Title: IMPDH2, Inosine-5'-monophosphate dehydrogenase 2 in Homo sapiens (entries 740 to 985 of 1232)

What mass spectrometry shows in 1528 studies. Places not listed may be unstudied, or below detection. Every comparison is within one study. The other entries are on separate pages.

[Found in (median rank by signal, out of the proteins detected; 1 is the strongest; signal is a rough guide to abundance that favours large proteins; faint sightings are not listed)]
• kidney | no. 1200 of 3600 (6 studies, 540 to 3500)
• ovary | no. 1200 of 3600 (2 studies, 920 to 1500)
• HFE145 cells | no. 980 of 2400 (1 study)
• ileum | no. 1200 of 3500 (1 study)
• hippocampal graft (Homo sapiens with Mus musculus) | no. 1800 of 7600 (1 study)
• skeletal muscle | no. 960 of 2300 (14 studies, middle half 870 to 1200)
• tumor-associated macrophages | no. 1400 of 4700 (2 studies)
• hepatocyte spheroids | no. 1200 of 3200 (3 studies, 800 to 1500)
• iris | no. 1100 of 2800 (1 study)
• B cells | no. 1100 of 2900 (3 studies, 670 to 1200)
• interventricular septum | no. 1500 of 5400 (1 study)
• paraganglioma | no. 1200 of 3500 (1 study)
• brain | no. 1500 of 4900 (4 studies, 1000 to 2100)
• differentiated SH-SY5Y cells | no. 770 of 1300 (1 study)
• blood platelets | no. 1200 of 3000 (2 studies, 1100 to 1200)
• meningioma | no. 850 of 1600 (2 studies, 510 to 1200)
• intervertebral disc | no. 800 of 1400 (1 study)
• intestinal organoid monolayers (Homo sapiens with microbial community) | no. 1700 of 6300 (1 study)
• kidney tubulointerstitium | no. 1800 of 6800 (1 study)
• appendix | no. 970 of 2000 (1 study)
• retina | no. 1400 of 4100 (2 studies, 1300 to 1400)
• CD8+ T cell clones | no. 1200 of 2800 (1 study)
• hepatocytes | no. 1300 of 3500 (7 studies, 900 to 1900)
• perirhinal cortex | no. 1500 of 4900 (1 study)
• aortic valve | no. 1400 of 3800 (1 study)
• pheochromocytoma cells | no. 1300 of 3600 (1 study)
• NIH:OVCAR-3 cells | no. 1600 of 4900 (1 study)
• sperm | no. 1400 of 4000 (7 studies, 320 to 2000)
• CaOV3 cells | no. 1600 of 5000 (1 study)
• type 1 skeletal muscle fibers | no. 980 of 1900 (1 study)
• fibroblastic foci | no. 1200 of 2700 (1 study)
• amnion | no. 1000 of 2100 (1 study)
• urinary bladder | no. 1300 of 3100 (2 studies, 860 to 1700)
• olfactory mucosa | no. 1300 of 3300 (1 study)
• embryo | no. 790 of 1200 (1 study)
• spleen | no. 1300 of 3200 (1 study)
• duodenum | no. 790 of 1200 (1 study)
• intervertebral disc (Homo sapiens with Mycobacterium tuberculosis) | no. 870 of 1400 (1 study)
• CA1 region of hippocampus | no. 1700 of 5300 (1 study)
• prefrontal cortex | no. 2200 of 8500 (1 study)
• honeycomb cyst airway | no. 1400 of 3500 (1 study)
• left atrial appendage | no. 1100 of 2200 (1 study)
• surgical drain fluid | no. 970 of 1700 (1 study)
• thrombus | no. 1100 of 2300 (1 study)
• gingiva | no. 900 of 1400 (1 study)
• trigeminal ganglion | no. 1100 of 2300 (1 study)
• circulating osteoprogenitor cells | no. 1300 of 2900 (1 study)
• dental plaque (microbial community with Homo sapiens) | no. 1200 of 2500 (1 study)
• placenta | no. 1100 of 2100 (2 studies, 520 to 1700)
• CHME3 cells | no. 1500 of 3800 (1 study)
• air-liquid interface bronchial epithelial cultures (Homo sapiens with Rhinovirus C) | no. 1100 of 1900 (1 study)
• temporal artery | no. 1600 of 4200 (1 study)
• anterior lens capsule | no. 1800 of 5500 (1 study)
• adipose tissue mast cells | no. 1300 of 3000 (1 study)
• substantia nigra | no. 1700 of 5000 (2 studies, 1700 to 1800)
• hippocampus | no. 1600 of 4200 (3 studies, 1600 to 2400)
• dentate gyrus | no. 1700 of 4900 (1 study)
• cerebral cortex | no. 1900 of 5500 (5 studies, 630 to 2600)
• entorhinal cortex | no. 1700 of 4800 (1 study)
• tumor interstitial fluid | no. 1200 of 2200 (1 study)
• macrophages | no. 1500 of 3600 (2 studies, 1200 to 1900)
• chorionic villi | no. 990 of 1500 (1 study)
• subcutaneous adipose tissue | no. 1600 of 3900 (3 studies, 1300 to 2100)
• skin mast cells | no. 1400 of 2900 (1 study)
• temporal cortex | no. 1900 of 4800 (2 studies, 1800 to 1900)
• uterine fluid | no. 1300 of 2400 (1 study)
• lymph node | no. 1200 of 2000 (1 study)
• left ventricle | no. 1900 of 5000 (5 studies, 1100 to 3500)
• small airway | no. 1400 of 2600 (1 study)
• rectal cancer | no. 1700 of 4000 (1 study)
• infrarenal aorta | no. 1300 of 2300 (1 study)
• brainstem | no. 1700 of 4000 (1 study)
• skin-derived mast cells | no. 1800 of 4100 (1 study)
• sonicate fluid | no. 1400 of 2700 (1 study)
• visceral adipose tissue | no. 1300 of 2400 (2 studies, 1200 to 1400)
• dermis | no. 1400 of 2500 (2 studies, 1300 to 1500)
• MKN45 cells | no. 1400 of 2400 (1 study)
• olfactory bulb | no. 1500 of 3000 (2 studies, 1300 to 1800)
• SCC-25 cells | no. 1600 of 3300 (1 study)
• muscle-tendon tissue | no. 1600 of 3000 (1 study)
• platelets | no. 1700 of 3500 (4 studies, 1300 to 2100)
• Purkinje cells | no. 1700 of 3400 (1 study)
• N/TERT-1 keratinocytes | no. 2400 of 6900 (1 study)
• white matter | no. 1700 of 3600 (3 studies, 1500 to 2000)
• myocardium | no. 1600 of 2800 (1 study)
• NUGC-4 cells | no. 1400 of 2300 (1 study)
• metastatic tumor | no. 1400 of 2100 (1 study)
• cerebellum | no. 1800 of 3500 (4 studies, 1200 to 2000)
• kidney cortex | no. 1700 of 3100 (3 studies, 410 to 1700)
• middle temporal gyrus | no. 1800 of 3200 (1 study)
• jejunal mucosa | no. 2500 of 6400 (1 study)
• urine | no. 1500 of 2300 (1 study)
• epithelium overlying fibroblastic foci | no. 1600 of 2500 (1 study)
• femoral artery | no. 1900 of 3600 (1 study)
• sensorimotor cortex | no. 1800 of 3200 (1 study)
• occipital artery | no. 2100 of 4200 (1 study)
• premotor cortex | no. 2000 of 3700 (1 study)
• heart | no. 2200 of 4200 (3 studies, 1500 to 2700)
• soleus muscle | no. 2300 of 4700 (2 studies, 1300 to 3300)
• mitral valve | no. 1900 of 3000 (1 study)
• motor cortex | no. 1900 of 3000 (1 study)
• bile duct | no. 2300 of 4600 (1 study)
• frontal cortex | no. 2200 of 3900 (4 studies, 340 to 2600)
• temporal lobe | no. 2200 of 3800 (1 study)
• right atrial appendage | no. 2300 of 3900 (1 study)
• jejunal enterocytes | no. 4100 of 6200 (1 study)

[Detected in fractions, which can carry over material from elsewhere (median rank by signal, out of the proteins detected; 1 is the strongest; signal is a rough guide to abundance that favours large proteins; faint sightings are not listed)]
• HEK293T cells, gel filtration complex fractions | no. 12 of 1500 (1 study)
• HEK293T cells, microsomes | no. 45 of 6400 (1 study)
• brain white matter, myelin | no. 59 of 4600 (1 study)
• HCT116 cells, cytoplasm | no. 90 of 3000 (2 studies, 84 to 97)
• fibroblasts, cytosol | no. 140 of 6100 (1 study)
• fibroblasts, cytosol (Homo sapiens with Murine respirovirus) | no. 130 of 5900 (1 study)
• BEAS-2B cells, cytoplasm | no. 130 of 3800 (1 study)
• HEK293F cells, cytosol | no. 120 of 2900 (1 study)
• KG-1a cells, SMA-resistant membranes | no. 110 of 2700 (1 study)
• K562 cells, lysosomal insoluble fraction | no. 130 of 3600 (1 study)
• C-33 A cells, cytoplasm | no. 110 of 2300 (1 study)
• HEK293F cells, cytoplasm | no. 180 of 5700 (1 study)
• MIA PaCa-2 cells, membranes | no. 120 of 2300 (1 study)
• iPSC-derived cortical neurons, insoluble fraction | no. 150 of 3200 (1 study)
• Huh7 cells, cytoplasm | no. 200 of 5700 (1 study)
• HEK293 cells, soluble fraction | no. 180 of 4300 (1 study)
• virions (Zaire ebolavirus with Homo sapiens) | no. 170 of 3300 (1 study)
• K562 cells, NP-40-soluble fraction | no. 240 of 5400 (1 study)
• KE-37 cells, centrosomes | no. 180 of 3000 (1 study)
• HEK293 cells, cytosol | no. 150 of 2200 (2 studies, 140 to 160)
• keratinocytes, integrin adhesion complexes | no. 120 of 1500 (1 study)
• MDA-MB-231 cells, cytosol | no. 220 of 4200 (1 study)
• HEK293T cells, FUS droplets | no. 170 of 2400 (1 study)
• HL-60 cells, SMA-resistant membranes | no. 140 of 1400 (1 study)
• U2OS cells, mitochondria-enriched membranes | no. 230 of 3900 (1 study)
• H1299 cells, nuclear inclusions | no. 220 of 3300 (1 study)
• MDA-MB-231 cells, sheddome supernatant | no. 180 of 2100 (1 study)
• U2OS cells, SDS-insoluble fraction | no. 130 of 1000 (1 study)
• HEK293T cells, lysosomes | no. 210 of 2700 (1 study)
• BLaER1 cells, chromatin | no. 300 of 4800 (1 study)
• primary NK cells, extracellular vesicles | no. 180 of 1700 (1 study)
• MEG-01 cells, secretome | no. 220 of 2300 (1 study)
• MOLM-13 cells, mitochondria | no. 200 of 2100 (1 study)
• NGP cells, plasma membrane | no. 330 of 5500 (1 study)
• angular gyrus, sarkosyl-insoluble fraction | no. 390 of 7500 (1 study)
• IMR-90 cells, soluble fraction | no. 390 of 7100 (1 study)
• breast cancer bone metastatic cells, Dact1 condensates | no. 160 of 1100 (1 study)
• HCT116 cells, membranes | no. 270 of 3100 (2 studies, 180 to 350)
• NCI-H358 cells in decellularized lung scaffold, extracellular matrix extract (Homo sapiens with Rattus norvegicus) | no. 260 of 3000 (1 study)
• MT-2 cells, culture medium (Homo sapiens with human T-lymphotropic virus 1) | no. 140 of 830 (1 study)
• engineered vascular tissue, ECM-enriched extract (guanidine) | no. 440 of 7800 (1 study)
• HEK293T cells, extracellular vesicles | no. 240 of 2100 (3 studies, 240 to 920)
• MDA-MB-231 cells, culture medium | no. 280 of 2800 (2 studies, 200 to 360)
• U937 cells, culture medium | no. 250 of 2100 (1 study)
• Expi293F cells, extracellular vesicles | no. 310 of 2900 (1 study)
• retina, lysis buffer extract | no. 390 of 4400 (1 study)
• MIHA cells, extracellular vesicles | no. 250 of 1800 (1 study)
• MDA-MB-231 cells, extracellular vesicles | no. 270 of 2000 (4 studies, 140 to 480)
• Jurkat cells, extracellular vesicles | no. 380 of 4100 (2 studies, 130 to 640)
• LNCaP cells, extracellular vesicles | no. 380 of 3800 (1 study)
• U2OS cells, nucleus | no. 340 of 3100 (1 study)
• MOLM-14 cells, extracellular vesicles | no. 330 of 2800 (1 study)
• foreskin fibroblasts, cytoplasm | no. 480 of 5900 (1 study)
• HCT116 cells, extracellular vesicles | no. 270 of 1800 (1 study)
• HCT116 cells, mitochondria | no. 330 of 2700 (1 study)
• kidney organoids, extracellular matrix | no. 380 of 3500 (1 study)
• SW480 cells, extracellular vesicles | no. 260 of 1600 (2 studies, 220 to 300)
• PLB-985 cells, extracellular vesicles | no. 250 of 1500 (1 study)
• Caco-2 cells, culture medium | no. 300 of 2000 (1 study)
• MCF-7 cells, extracellular vesicles | no. 260 of 1500 (4 studies, 73 to 390)
• hippocampus, lysis buffer extract | no. 440 of 4300 (1 study)
• PLB-985 cells, extracellular vesicles (Homo sapiens with Aspergillus fumigatus) | no. 260 of 1500 (1 study)
• A549 cells, late endosomes (Homo sapiens with Influenza A virus) | no. 580 of 7200 (1 study)
• kidney organoids, cellular fraction | no. 440 of 4100 (1 study)
• DiFi cells, extracellular nanoparticles | no. 250 of 1300 (1 study)
• SU-DHL-5 cells, chromatin | no. 410 of 3400 (1 study)
• PC-3 cells, extracellular vesicles | no. 340 of 2300 (2 studies, 300 to 380)
• HCT116 cells, culture medium | no. 350 of 2400 (2 studies, 240 to 460)
• HEK293 cells, culture medium | no. 360 of 2500 (1 study)
• LAPC-4 cells, extracellular vesicles | no. 540 of 5600 (1 study)
• BEAS-2B cells, nucleus | no. 440 of 3600 (1 study)
• OE21 cells, culture medium | no. 250 of 1200 (1 study)
• Jurkat cells, SMA-resistant membranes | no. 290 of 1500 (1 study)
• spinal cord, synaptoneurosomes | no. 560 of 5500 (1 study)
• HCT116 cells, nucleus | no. 460 of 3500 (3 studies, 220 to 710)
• vascular smooth muscle cells, extracellular vesicles | no. 480 of 3900 (1 study)
• fibroblasts, mitochondria | no. 390 of 2300 (1 study)
• fetal cortex cerebroids, cellular CHAPS-soluble fraction | no. 420 of 2700 (1 study)
• LS1034 cells, culture medium | no. 610 of 5700 (1 study)
• HIPEC cells, extracellular vesicles | no. 380 of 2200 (1 study)
• blood plasma, extracellular vesicles | no. 220 of 740 (1 study)
• K562 cells, lysosomes | no. 500 of 3700 (1 study)
• HepG2 cells, culture medium | no. 280 of 1100 (1 study)
• HIPEC cells, extracellular vesicles (Homo sapiens with Human betaherpesvirus 5) | no. 410 of 2300 (1 study)
• HL-60 cells, nucleus | no. 370 of 1900 (1 study)
• 16HBE14o- cells, microvesicles | no. 530 of 3800 (1 study)
• SH-SY5Y cells, extracellular neuromelanin-like granules | no. 380 of 1900 (1 study)
• P493-6 cells, membranes | no. 460 of 2700 (1 study)
• MIA PaCa-2 cells, culture medium | no. 440 of 2500 (1 study)
• U2OS cells, microtubule-enriched residue | no. 480 of 2800 (1 study)
• HT-29 cells, extracellular vesicles | no. 430 of 2300 (1 study)
• U2OS cells, mitochondrial membranes | no. 540 of 3600 (1 study)
• engineered vascular tissue, soluble extract | no. 810 of 8100 (1 study)
• trophectoderm stem cells, extracellular vesicles | no. 430 of 2300 (1 study)
• fibroblasts, culture medium | no. 380 of 1700 (1 study)
• RPE1 cells, DNA-protein cross-links | no. 430 of 2200 (1 study)
• HEK293T cells, culture medium | no. 370 of 1600 (1 study)
• H1975 cells, culture medium | no. 320 of 1200 (1 study)
• AGS cells, extracellular vesicles (Homo sapiens with Helicobacter pylori) | no. 370 of 1600 (1 study)
• fetal cortex cerebroids, soluble ECM fraction | no. 500 of 2800 (1 study)
• H522 cells, culture medium | no. 330 of 1300 (1 study)
• A549 cells, early endosomes (Homo sapiens with Influenza A virus) | no. 830 of 7400 (1 study)
• liver, RIPA-insoluble fraction | no. 380 of 1600 (1 study)
• glioblastoma cells, culture medium | no. 470 of 2400 (1 study)
• MDS-L cells, nucleus | no. 480 of 2400 (1 study)
• pancreatic cancer cell lines, cell surface | no. 580 of 3600 (1 study)
• iPSC-derived astrocytes, extracellular vesicles (Homo sapiens with JC polyomavirus) | no. 590 of 3600 (1 study)
• neutrophils, cytosol | no. 390 of 1500 (1 study)
• LoVo cells, extracellular vesicles | no. 440 of 2000 (1 study)
• AGS cells, extracellular vesicles | no. 390 of 1400 (1 study)
• pancreatic cancer cell lines, culture medium | no. 670 of 4100 (1 study)
• SUIT-2 cells, culture medium | no. 460 of 1900 (1 study)
• breast fibroblasts, extracellular vesicles | no. 450 of 1900 (1 study)
• brain microvascular endothelial cells, culture medium | no. 430 of 1700 (1 study)
• iPSC-derived cardiac fibroblast matrix, decellularized extracellular matrix | no. 810 of 5700 (1 study)
• PANC-1 cells, extracellular vesicles | no. 540 of 2500 (1 study)
• retina, RIPA buffer extract | no. 730 of 4600 (1 study)
• MDA-MB-231 cells, membranes | no. 720 of 4300 (1 study)
• SW480 cells, culture medium | no. 670 of 3700 (2 studies, 500 to 840)
• brain, sarkosyl-insoluble fraction | no. 550 of 2500 (1 study)
• iPSC-derived motor neurons, synaptosomes | no. 640 of 3300 (1 study)
• HEK293 cells, nucleoplasm | no. 680 of 3700 (2 studies, 600 to 770)
• NCI-H358 tumoroids, extracellular matrix extract | no. 570 of 2500 (1 study)
• apoptotic bodies, extracellular vesicles | no. 540 of 2200 (1 study)
• AC16 cells, extracellular vesicles | no. 520 of 2000 (1 study)
• hippocampus, RIPA buffer extract | no. 750 of 4200 (1 study)
• RPMI 8226 cells, cell surface | no. 630 of 2900 (2 studies, 620 to 640)
• pancreatic ductal adenocarcinoma cells, secretome | no. 660 of 3100 (1 study)
• T128 cells, cell surface | no. 620 of 2800 (1 study)
• COLO 205 cells, extracellular vesicles | no. 550 of 2100 (1 study)
• virions (Human betaherpesvirus 5 with Homo sapiens) | no. 640 of 2800 (1 study)
• iPSC-derived astrocytes, extracellular vesicles | no. 730 of 3600 (1 study)
• appendix, lysosome-enriched fraction | no. 570 of 2100 (1 study)
• brain microvascular endothelial cells, extracellular vesicles | no. 660 of 2900 (1 study)
• SEM cells, cell surface | no. 600 of 2400 (1 study)
• SUP-B15 cells, cell surface | no. 590 of 2300 (1 study)
• KBM-7 cells, chromatin | no. 700 of 3200 (1 study)
• umbilical vein endothelial cells, mitochondria (Homo sapiens with Acinetobacter baumannii) | no. 620 of 2600 (1 study)
• umbilical vein endothelial cells, mitochondria | no. 660 of 2900 (1 study)
• lung cancer cell lines, culture medium | no. 800 of 4100 (1 study)